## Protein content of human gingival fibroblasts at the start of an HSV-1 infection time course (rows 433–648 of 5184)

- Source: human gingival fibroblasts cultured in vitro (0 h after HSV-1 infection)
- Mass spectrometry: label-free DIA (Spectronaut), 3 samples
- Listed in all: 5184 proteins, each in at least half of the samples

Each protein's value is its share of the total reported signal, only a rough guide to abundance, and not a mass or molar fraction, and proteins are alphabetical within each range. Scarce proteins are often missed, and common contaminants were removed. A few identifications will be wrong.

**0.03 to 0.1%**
{"id": "A0A1W2PNV4", "accession": "A0A1W2PNV4", "protein name": "Actin-related protein 2/3 complex subunit 1A"}
{"id": "A0A384N6C7", "accession": "A0A384N6C7", "protein name": "Epididymis secretory sperm binding protein"}
{"id": "A0A384NY87", "accession": "A0A384NY87", "protein name": "Sterol carrier protein 2"}
{"id": "A1BG", "accession": "M0R009", "protein name": "Alpha-1-B glycoprotein"}
{"id": "A8K274", "accession": "A8K274", "protein name": "cDNA FLJ78227, highly similar to Homo sapiens pituitary tumor-transforming 1 interacting protein (PTTG1IP), mRNA"}
{"id": "A8K4H1", "accession": "A8K4H1", "protein name": "RNA-binding protein FUS"}
{"id": "A8K6V6", "accession": "A8K6V6", "protein name": "N-acetylglucosamine-6-sulfatase"}
{"id": "A8K7T4", "accession": "A8K7T4", "protein name": "cDNA FLJ75774, highly similar to Homo sapiens lectin, mannose-binding 2 (LMAN2), mRNA"}
{"id": "AARS1", "accession": "A0A6Q8PGN5", "protein name": "Alanine--tRNA ligase"}
{"id": "ACADVL", "accession": "P49748", "protein name": "Very long-chain specific acyl-CoA dehydrogenase, mitochondrial"}
{"id": "ACTR1A", "accession": "P61163", "protein name": "Alpha-centractin"}
{"id": "ADSS2", "accession": "P30520", "protein name": "Adenylosuccinate synthetase isozyme 2"}
{"id": "AK2", "accession": "P54819", "protein name": "Adenylate kinase 2, mitochondrial"}
{"id": "AK3", "accession": "Q7Z4Y4", "protein name": "GTP:AMP phosphotransferase AK3, mitochondrial"}
{"id": "AK5", "accession": "Q9Y6K8", "protein name": "Adenylate kinase isoenzyme 5"}
{"id": "ALDH18A1", "accession": "P54886", "protein name": "Delta-1-pyrroline-5-carboxylate synthase"}
{"id": "ALDOC", "accession": "P09972", "protein name": "Fructose-bisphosphate aldolase C"}
{"id": "AP2M1", "accession": "A0A087WY71", "protein name": "AP-2 complex subunit mu"}
{"id": "APMAP", "accession": "Q9HDC9", "protein name": "Adipocyte plasma membrane-associated protein"}
{"id": "ARHGEF1", "accession": "A0A8V8TMH9", "protein name": "Rho guanine nucleotide exchange factor 1"}
{"id": "ARL8A", "accession": "Q96BM9", "protein name": "ADP-ribosylation factor-like protein 8A"}
{"id": "ATIC", "accession": "P31939", "protein name": "Bifunctional purine biosynthesis protein ATIC"}
{"id": "ATP5F1D", "accession": "P30049", "protein name": "ATP synthase F(1) complex subunit delta, mitochondrial"}
{"id": "ATP5MG", "accession": "O75964", "protein name": "ATP synthase F(0) complex subunit g, mitochondrial"}
{"id": "ATP5PD", "accession": "O75947", "protein name": "ATP synthase peripheral stalk subunit d, mitochondrial"}
{"id": "ATP6V1B2", "accession": "P21281", "protein name": "V-type proton ATPase subunit B, brain isoform"}
{"id": "B2R4D5", "accession": "B2R4D5", "protein name": "Actin-related protein 2/3 complex subunit 3"}
{"id": "B2R659", "accession": "B2R659", "protein name": "Peroxisomal multifunctional enzyme type 2"}
{"id": "B2R7U4", "accession": "B2R7U4", "protein name": "Heme oxygenase"}
{"id": "B2RAW0", "accession": "B2RAW0", "protein name": "cDNA, FLJ95154, highly similar to Homo sapiens disabled homolog 2, mitogen-responsive phosphoprotein (Drosophila) (DAB2), mRNA"}
{"id": "B3KQF4", "accession": "B3KQF4", "protein name": "Metalloproteinase inhibitor 1"}
{"id": "B4DFL1", "accession": "B4DFL1", "protein name": "Dihydrolipoyl dehydrogenase"}
{"id": "B4DG42", "accession": "B4DG42", "protein name": "cDNA FLJ53753, highly similar to Myeloid-associated differentiation marker"}
{"id": "B4DJQ5", "accession": "B4DJQ5", "protein name": "Glucosidase 2 subunit beta"}
{"id": "B4DL14", "accession": "B4DL14", "protein name": "ATP synthase subunit gamma"}
{"id": "B4DMY3", "accession": "B4DMY3", "protein name": "Heterogeneous nuclear ribonucleoprotein A/B"}
{"id": "B4DPN0", "accession": "B4DPN0", "protein name": "Beta-2-glycoprotein 1"}
{"id": "B4DY28", "accession": "B4DY28", "protein name": "Cysteine and glycine-rich protein 1"}
{"id": "B7ZAK9", "accession": "B7ZAK9", "protein name": "cDNA, FLJ79223, highly similar to Nucleosome assembly protein 1-like 4"}
{"id": "BCAP31", "accession": "P51572", "protein name": "B-cell receptor-associated protein 31"}
{"id": "BLVRA", "accession": "P53004", "protein name": "Biliverdin reductase A"}
{"id": "BSG", "accession": "A0A7P0TA85", "protein name": "Basigin"}
{"id": "CAMK2D", "accession": "A0A8V8TN65", "protein name": "calcium/calmodulin-dependent protein kinase"}
{"id": "CAMK2G", "accession": "Q5SWX3", "protein name": "Calcium/calmodulin-dependent protein kinase"}
{"id": "CAST", "accession": "A0A0C4DGB5", "protein name": "Calpastatin"}
{"id": "CBR3", "accession": "O75828", "protein name": "Carbonyl reductase [NADPH] 3"}
{"id": "CD151", "accession": "A0A6M5CDG2", "protein name": "Tetraspanin"}
{"id": "CD9", "accession": "A0A087WU13", "protein name": "Tetraspanin"}
{"id": "CMPK1", "accession": "P30085", "protein name": "UMP-CMP kinase"}
{"id": "COPB1", "accession": "P53618", "protein name": "Coatomer subunit beta"}
{"id": "COPG2", "accession": "Q9UBF2", "protein name": "Coatomer subunit gamma-2"}
{"id": "CORO1B", "accession": "Q9BR76", "protein name": "Coronin-1B"}
{"id": "COX5A", "accession": "P20674", "protein name": "Cytochrome c oxidase subunit 5A, mitochondrial"}
{"id": "CPNE1", "accession": "B0QZ18", "protein name": "Copine-1"}
{"id": "CPNE3", "accession": "O75131", "protein name": "Copine-3"}
{"id": "CPPED1", "accession": "Q9BRF8", "protein name": "Serine/threonine-protein phosphatase CPPED1"}
{"id": "CRYAB", "accession": "P02511", "protein name": "Alpha-crystallin B chain"}
{"id": "CSPG4", "accession": "Q6UVK1", "protein name": "Chondroitin sulfate proteoglycan 4"}
{"id": "CTNNA1", "accession": "A0A384MDY0", "protein name": "Catenin alpha-1"}
{"id": "DARS1", "accession": "P14868", "protein name": "Aspartate--tRNA ligase, cytoplasmic"}
{"id": "DCTN2", "accession": "Q13561", "protein name": "Dynactin subunit 2"}
{"id": "DDB1", "accession": "Q16531", "protein name": "DNA damage-binding protein 1"}
{"id": "DDX20", "accession": "A0A7P0T9T8", "protein name": "RNA helicase"}
{"id": "DECR1", "accession": "Q16698", "protein name": "2,4-dienoyl-CoA reductase [(3E)-enoyl-CoA-producing], mitochondrial"}
{"id": "DHCR24", "accession": "A0A0A0MTI1", "protein name": "Delta(24)-sterol reductase"}
{"id": "DHX9", "accession": "Q08211", "protein name": "ATP-dependent RNA helicase A"}
{"id": "DPP4", "accession": "A0A7I2V2R5", "protein name": "Dipeptidyl peptidase 4"}
{"id": "DYNLRB1", "accession": "Q9NP97", "protein name": "Dynein light chain roadblock-type 1"}
{"id": "eIF3a", "accession": "J9R021", "protein name": "Eukaryotic translation initiation factor 3 subunit A"}
{"id": "EIF3C", "accession": "A1KYQ7", "protein name": "Eukaryotic translation initiation factor 3 subunit C"}
{"id": "EIF3E", "accession": "A0A7I2V3I0", "protein name": "Eukaryotic translation initiation factor 3 subunit E"}
{"id": "EIF3S9", "accession": "A4D210", "protein name": "Eukaryotic translation initiation factor 3 subunit B"}
{"id": "EIF4G1", "accession": "E7EUU4", "protein name": "Eukaryotic translation initiation factor 4 gamma 1"}
{"id": "ERP44", "accession": "A0A8I5KU76", "protein name": "Endoplasmic reticulum protein 44"}
{"id": "ESD", "accession": "P10768", "protein name": "S-formylglutathione hydrolase"}
{"id": "ETHE1", "accession": "A0A0S2Z580", "protein name": "Persulfide dioxygenase ETHE1, mitochondrial"}
{"id": "EZR", "accession": "P15311", "protein name": "Ezrin"}
{"id": "FAP", "accession": "Q12884", "protein name": "Prolyl endopeptidase FAP"}
{"id": "FDPS", "accession": "P14324", "protein name": "Farnesyl pyrophosphate synthase"}
{"id": "FH", "accession": "P07954", "protein name": "Fumarate hydratase, mitochondrial"}
{"id": "FKBP10", "accession": "Q96AY3", "protein name": "Peptidyl-prolyl cis-trans isomerase FKBP10"}
{"id": "FKBP9", "accession": "A0A090N8P3", "protein name": "Peptidylprolyl isomerase"}
{"id": "GBA", "accession": "A0A068F658", "protein name": "Glucosylceramidase"}
{"id": "GLO1", "accession": "Q04760", "protein name": "Lactoylglutathione lyase"}
{"id": "GLRX", "accession": "P35754", "protein name": "Glutaredoxin-1"}
{"id": "GNG12", "accession": "Q9UBI6", "protein name": "Guanine nucleotide-binding protein G(I)/G(S)/G(O) subunit gamma-12"}
{"id": "GPX1", "accession": "P07203", "protein name": "Glutathione peroxidase 1"}
{"id": "GRHPR", "accession": "Q9UBQ7", "protein name": "Glyoxylate reductase/hydroxypyruvate reductase"}
{"id": "GSTK1", "accession": "Q9Y2Q3", "protein name": "Glutathione S-transferase kappa 1"}
{"id": "HARS1", "accession": "A0A6Q8PHA5", "protein name": "Histidine--tRNA ligase, cytoplasmic"}
{"id": "HEXB", "accession": "A0A024RAJ6", "protein name": "Beta-hexosaminidase"}
{"id": "HMGB1", "accession": "P09429", "protein name": "High mobility group protein B1"}
{"id": "HP1BP3", "accession": "Q5SSJ5", "protein name": "Heterochromatin protein 1-binding protein 3"}
{"id": "HSPA4", "accession": "P34932", "protein name": "Heat shock 70 kDa protein 4"}
{"id": "IDH2", "accession": "P48735", "protein name": "Isocitrate dehydrogenase [NADP], mitochondrial"}
{"id": "ILF3", "accession": "Q12906", "protein name": "Interleukin enhancer-binding factor 3"}
{"id": "IMMT", "accession": "B9A067", "protein name": "MICOS complex subunit MIC60"}
{"id": "IPO5", "accession": "O00410", "protein name": "Importin-5"}
{"id": "KHSRP", "accession": "M0R0C6", "protein name": "Far upstream element-binding protein 2"}
{"id": "KIF5B", "accession": "P33176", "protein name": "Kinesin-1 heavy chain"}
{"id": "LMAN1", "accession": "P49257", "protein name": "Protein ERGIC-53"}
{"id": "LMNB2", "accession": "Q03252", "protein name": "Lamin-B2"}
{"id": "LRP1", "accession": "Q07954", "protein name": "Prolow-density lipoprotein receptor-related protein 1"}
{"id": "MACF1", "accession": "H3BPE1", "protein name": "Microtubule actin crosslinking factor 1"}
{"id": "MARCKS", "accession": "P29966", "protein name": "Myristoylated alanine-rich C-kinase substrate"}
{"id": "MRPL40", "accession": "Q9NQ50", "protein name": "Large ribosomal subunit protein mL40"}
{"id": "MYO1B", "accession": "E9PDF6", "protein name": "Unconventional myosin-Ib"}
{"id": "MYO1D", "accession": "O94832", "protein name": "Unconventional myosin-Id"}
{"id": "NAA10", "accession": "P41227", "protein name": "N-alpha-acetyltransferase 10"}
{"id": "NAGK", "accession": "Q9UJ70", "protein name": "N-acetyl-D-glucosamine kinase"}
{"id": "NAMPT", "accession": "A0A7P0T9I9", "protein name": "Nicotinamide phosphoribosyltransferase"}
{"id": "NAPA", "accession": "P54920", "protein name": "Alpha-soluble NSF attachment protein"}
{"id": "NARS1", "accession": "O43776", "protein name": "Asparagine--tRNA ligase, cytoplasmic"}
{"id": "NCEH1", "accession": "A0A0A0MTJ9", "protein name": "Neutral cholesterol ester hydrolase 1"}
{"id": "NNT", "accession": "Q13423", "protein name": "NAD(P) transhydrogenase, mitochondrial"}
{"id": "NPEPPS", "accession": "E9PLK3", "protein name": "Aminopeptidase"}
{"id": "NPM1", "accession": "A0A0S2Z491", "protein name": "Nucleophosmin"}
{"id": "NSF", "accession": "A0A994J5K9", "protein name": "Vesicle-fusing ATPase"}
{"id": "OAT", "accession": "P04181", "protein name": "Ornithine aminotransferase, mitochondrial"}
{"id": "OLA1", "accession": "J3KQ32", "protein name": "Obg-like ATPase 1"}
{"id": "P4HA2", "accession": "Q05DA4", "protein name": "Procollagen-proline 4-dioxygenase"}
{"id": "PA2G4", "accession": "Q9UQ80", "protein name": "Proliferation-associated protein 2G4"}
{"id": "PABPC1", "accession": "H0YAR2", "protein name": "Polyadenylate-binding protein"}
{"id": "PAFAH1B1", "accession": "P43034", "protein name": "Platelet-activating factor acetylhydrolase IB subunit beta"}
{"id": "PALLD", "accession": "Q8WX93", "protein name": "Palladin"}
{"id": "PARK7", "accession": "Q99497", "protein name": "Parkinson disease protein 7"}
{"id": "PCMT1", "accession": "P22061", "protein name": "Protein-L-isoaspartate(D-aspartate) O-methyltransferase"}
{"id": "PDHA1", "accession": "P08559", "protein name": "Pyruvate dehydrogenase E1 component subunit alpha, somatic form, mitochondrial"}
{"id": "PDIA4", "accession": "P13667", "protein name": "Protein disulfide-isomerase A4"}
{"id": "PDLIM4", "accession": "P50479", "protein name": "PDZ and LIM domain protein 4"}
{"id": "PDLIM7", "accession": "Q9NR12", "protein name": "PDZ and LIM domain protein 7"}
{"id": "PLOD2", "accession": "E7ETU9", "protein name": "Procollagen-lysine 5-dioxygenase"}
{"id": "PLXNB2", "accession": "O15031", "protein name": "Plexin-B2"}
{"id": "POR", "accession": "A0A9L9PY49", "protein name": "NADPH--cytochrome P450 reductase"}
{"id": "PPA1", "accession": "Q15181", "protein name": "Inorganic pyrophosphatase"}
{"id": "PPP1CA", "accession": "P62136", "protein name": "Serine/threonine-protein phosphatase PP1-alpha catalytic subunit"}
{"id": "PRDX2", "accession": "P32119", "protein name": "Peroxiredoxin-2"}
{"id": "PRKAR1A", "accession": "P10644", "protein name": "cAMP-dependent protein kinase type I-alpha regulatory subunit"}
{"id": "PSMB5", "accession": "P28074", "protein name": "Proteasome subunit beta type-5"}
{"id": "PSMB6", "accession": "P28072", "protein name": "Proteasome subunit beta type-6"}
{"id": "PSMC3", "accession": "P17980", "protein name": "26S proteasome regulatory subunit 6A"}
{"id": "PSMC6", "accession": "A0A087X2I1", "protein name": "26S proteasome regulatory subunit 10B"}
{"id": "PSMD2", "accession": "Q13200", "protein name": "26S proteasome non-ATPase regulatory subunit 2"}
{"id": "PTBP1", "accession": "A0A7I2V621", "protein name": "Polypyrimidine tract-binding protein 1"}
{"id": "PYGB", "accession": "P11216", "protein name": "Glycogen phosphorylase, brain form"}
{"id": "Q53FT8", "accession": "Q53FT8", "protein name": "Proteasome subunit beta"}
{"id": "Q9Y3E8", "accession": "Q9Y3E8", "protein name": "Glyoxalase domain-containing protein 4"}
{"id": "QARS1", "accession": "P47897", "protein name": "Glutamine--tRNA ligase"}
{"id": "RAB18", "accession": "Q9NP72", "protein name": "Ras-related protein Rab-18"}
{"id": "RAD23B", "accession": "P54727", "protein name": "UV excision repair protein RAD23 homolog B"}
{"id": "RCN1", "accession": "Q15293", "protein name": "Reticulocalbin-1"}
{"id": "RPL10A", "accession": "P62906", "protein name": "Large ribosomal subunit protein uL1"}
{"id": "RPL15", "accession": "P61313", "protein name": "Large ribosomal subunit protein eL15"}
{"id": "RPL34", "accession": "P49207", "protein name": "Large ribosomal subunit protein eL34"}
{"id": "RPL35A", "accession": "P18077", "protein name": "Large ribosomal subunit protein eL33"}
{"id": "RPL36", "accession": "Q9Y3U8", "protein name": "Large ribosomal subunit protein eL36"}
{"id": "RPL37A", "accession": "C9J4Z3", "protein name": "Large ribosomal subunit protein eL43"}
{"id": "RPL38", "accession": "P63173", "protein name": "Large ribosomal subunit protein eL38"}
{"id": "RPL9", "accession": "P32969", "protein name": "Large ribosomal subunit protein uL6"}
{"id": "RPS17", "accession": "A0A075B716", "protein name": "40S ribosomal protein S17"}
{"id": "RPS19", "accession": "P39019", "protein name": "Small ribosomal subunit protein eS19"}
{"id": "RPS24", "accession": "A0A2R8Y849", "protein name": "40S ribosomal protein S24"}
{"id": "RSU1", "accession": "Q15404", "protein name": "Ras suppressor protein 1"}
{"id": "RUVBL1", "accession": "B5BUB1", "protein name": "RuvB-like helicase"}
{"id": "RUVBL2", "accession": "Q9Y230", "protein name": "RuvB-like 2"}
{"id": "SBDS", "accession": "Q9Y3A5", "protein name": "Ribosome maturation protein SBDS"}
{"id": "SEC11A", "accession": "H0YNG3", "protein name": "Signal peptidase complex catalytic subunit SEC11"}
{"id": "SEC13", "accession": "P55735", "protein name": "Protein SEC13 homolog"}
{"id": "SEPTIN11", "accession": "D6RER5", "protein name": "Septin"}
{"id": "SEPTIN2", "accession": "Q15019", "protein name": "Septin-2"}
{"id": "SFPQ", "accession": "A0A8Q3WMA7", "protein name": "Splicing factor proline and glutamine rich"}
{"id": "SFRS4", "accession": "A8K644", "protein name": "Splicing factor, arginine/serine-rich 4, isoform CRA_b"}
{"id": "SFXN3", "accession": "A0A8V8TP06", "protein name": "Sidoreflexin"}
{"id": "SNX3", "accession": "O60493", "protein name": "Sorting nexin-3"}
{"id": "SPTAN1", "accession": "Q13813", "protein name": "Spectrin alpha chain, non-erythrocytic 1"}
{"id": "SRSF1", "accession": "J3KTL2", "protein name": "Serine/arginine-rich splicing factor 1"}
{"id": "SSR4", "accession": "P51571", "protein name": "Translocon-associated protein subunit delta"}
{"id": "STT3A", "accession": "P46977", "protein name": "Dolichyl-diphosphooligosaccharide--protein glycosyltransferase subunit STT3A"}
{"id": "SUMO3", "accession": "A8MU27", "protein name": "Small ubiquitin-related modifier 2"}
{"id": "SURF4", "accession": "O15260", "protein name": "Surfeit locus protein 4"}
{"id": "SVIL", "accession": "O95425", "protein name": "Supervillin"}
{"id": "SYNCRIP", "accession": "O60506", "protein name": "Heterogeneous nuclear ribonucleoprotein Q"}
{"id": "TBCA", "accession": "E5RIW3", "protein name": "Tubulin-specific chaperone A"}
{"id": "TFRC", "accession": "A0A8V8TLM6", "protein name": "Transferrin receptor protein 1"}
{"id": "TUBA1C", "accession": "F5H5D3", "protein name": "Tubulin alpha chain"}
{"id": "TUFM", "accession": "P49411", "protein name": "Elongation factor Tu, mitochondrial"}
{"id": "UQCRC2", "accession": "P22695", "protein name": "Cytochrome b-c1 complex subunit 2, mitochondrial"}
{"id": "USO1", "accession": "O60763", "protein name": "General vesicular transport factor p115"}
{"id": "USP5", "accession": "P45974", "protein name": "Ubiquitin carboxyl-terminal hydrolase 5"}
{"id": "VDAC3", "accession": "Q9Y277", "protein name": "Non-selective voltage-gated ion channel VDAC3"}
{"id": "VPS26A", "accession": "O75436", "protein name": "Vacuolar protein sorting-associated protein 26A"}
{"id": "VPS35", "accession": "Q96QK1", "protein name": "Vacuolar protein sorting-associated protein 35"}
{"id": "VTA1", "accession": "A0A087WY55", "protein name": "Vacuolar protein sorting-associated protein VTA1 homolog"}
{"id": "XRCC5", "accession": "P13010", "protein name": "X-ray repair cross-complementing protein 5"}
{"id": "YARS1", "accession": "P54577", "protein name": "Tyrosine--tRNA ligase, cytoplasmic"}
{"id": "YWHAH", "accession": "Q04917", "protein name": "14-3-3 protein eta"}

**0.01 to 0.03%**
{"gene or accession": "A8K4T9", "protein id": "A8K4T9", "protein name": "cDNA FLJ77421, highly similar to Homo sapiens autoantigen p542 mRNA"}
{"gene or accession": "ACAA2", "protein id": "A0A0B4J2A4", "protein name": "Acetyl-CoA acyltransferase 2"}
{"gene or accession": "AIFM1", "protein id": "O95831", "protein name": "Apoptosis-inducing factor 1, mitochondrial"}
{"gene or accession": "B3KN59", "protein id": "B3KN59", "protein name": "BAG family molecular chaperone regulator 2"}
{"gene or accession": "BZW1", "protein id": "Q7L1Q6", "protein name": "eIF5-mimic protein 2"}
{"gene or accession": "EIF2S2", "protein id": "P20042", "protein name": "Eukaryotic translation initiation factor 2 subunit 2"}
{"gene or accession": "EIF3H", "protein id": "B3KS98", "protein name": "Eukaryotic translation initiation factor 3 subunit H"}
{"gene or accession": "ERLIN1", "protein id": "O75477", "protein name": "Erlin-1"}
{"gene or accession": "FBLN1", "protein id": "P23142", "protein name": "Fibulin-1"}
{"gene or accession": "FLNC", "protein id": "Q14315", "protein name": "Filamin-C"}
{"gene or accession": "HNRNPA3", "protein id": "A0A7I2V2R3", "protein name": "Heterogeneous nuclear ribonucleoprotein A3"}
{"gene or accession": "IMPDH", "protein id": "A0A994J749", "protein name": "Inosine-5'-monophosphate dehydrogenase"}
{"gene or accession": "LUM", "protein id": "P51884", "protein name": "Lumican"}
{"gene or accession": "MAPK3", "protein id": "L7RXH5", "protein name": "Mitogen-activated protein kinase"}
{"gene or accession": "PSMB4", "protein id": "P28070", "protein name": "Proteasome subunit beta type-4"}
{"gene or accession": "RARS1", "protein id": "P54136", "protein name": "Arginine--tRNA ligase, cytoplasmic"}
{"gene or accession": "SH3GL1", "protein id": "Q99961", "protein name": "Endophilin-A2"}
{"gene or accession": "SNRPB", "protein id": "B4DVS0", "protein name": "Small nuclear ribonucleoprotein-associated protein"}
{"gene or accession": "SNRPD2", "protein id": "P62316", "protein name": "Small nuclear ribonucleoprotein Sm D2"}
{"gene or accession": "SPTBN1", "protein id": "Q01082", "protein name": "Spectrin beta chain, non-erythrocytic 1"}